**RCJMB04_24e8 (NADH dehydrogenase [ubiquinone] 1 alpha subcomplex subunit 10, mitochondrial) in Gallus gallus**

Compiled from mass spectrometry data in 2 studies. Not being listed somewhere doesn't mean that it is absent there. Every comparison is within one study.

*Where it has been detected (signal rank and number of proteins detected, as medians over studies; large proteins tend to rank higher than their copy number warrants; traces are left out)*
chondrogenic micromass culture — rank 900 of 5900 (1 study)
breast muscle — rank 530 of 1300 (1 study)

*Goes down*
day 15 vs day 1 of chondrogenic culture [chondrogenic micromass cultures from chicken embryonic limb bud chondroprogenitor cells]: 3.3× (n=3)
day 6 vs day 1 of chondrogenic culture [chondrogenic micromass cultures from chicken embryonic limb bud chondroprogenitor cells]: 1.7× (n=3)